**uqcr10, Complex III subunit 9, Danio rerio**

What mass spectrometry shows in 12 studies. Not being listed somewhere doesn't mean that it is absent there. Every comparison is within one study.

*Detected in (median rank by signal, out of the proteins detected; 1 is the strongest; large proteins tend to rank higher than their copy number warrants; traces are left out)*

* heart — #200 of 1200 (1 study)
* endothelial cells — #330 of 2000 (1 study)
* PAC2 cells — #620 of 6400 (1 study)
* medulla oblongata — #200 of 580 (1 study)
* heart ventricle — #190 of 440 (1 study)
* embryo — #950 of 7700 (1 study)
* tectum and habenula — #310 of 720 (1 study)
* telencephalon — #380 of 700 (1 study)
* larva — #930 of 3700 (2 studies, 440 to 1400)
* heart atrium — #500 of 830 (1 study)
* liver — #2100 of 5200 (1 study)
* sperm — #3000 of 4700 (1 study)
* larval trunk — #3900 of 5700 (1 study)

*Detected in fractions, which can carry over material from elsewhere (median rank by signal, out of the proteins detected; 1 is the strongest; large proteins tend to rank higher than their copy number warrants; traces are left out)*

* heart ventricle, decellularized extracellular matrix — #90 of 360 (1 study)
* heart ventricle, half-decellularized extracellular matrix — #110 of 370 (1 study)

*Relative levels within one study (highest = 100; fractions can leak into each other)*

* fractions of heart ventricle: decellularized extracellular matrix 100, half-decellularized extracellular matrix 78, whole 33

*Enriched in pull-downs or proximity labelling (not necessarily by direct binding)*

* ventricles of adult zebrafish hearts; fully decellularized vs native whole ventricles: 3x (n=3)
* ventricles of adult zebrafish hearts; half-decellularized vs native whole ventricles: 2.4x (n=3)